**Caspase-6 (CASP6) in Bos taurus**

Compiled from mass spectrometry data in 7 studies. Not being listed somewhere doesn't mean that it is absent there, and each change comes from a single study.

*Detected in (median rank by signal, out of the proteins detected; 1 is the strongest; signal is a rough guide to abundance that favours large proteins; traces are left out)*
submandibular gland | rank 1200 of 3100 (1 study)
granulosa cells | rank 1400 of 4100 (1 study)
kidney | rank 1800 of 5200 (1 study)
blastocyst | rank 1200 of 2300 (1 study)
peripheral blood lymphocytes | rank 1300 of 1900 (1 study)
MDBK cells | rank 2100 of 3100 (1 study)
MDBK cells (Bos taurus with Caprine alphaherpesvirus 1) | rank 2100 of 3100 (1 study)
testis | rank 2600 of 4400 (1 study)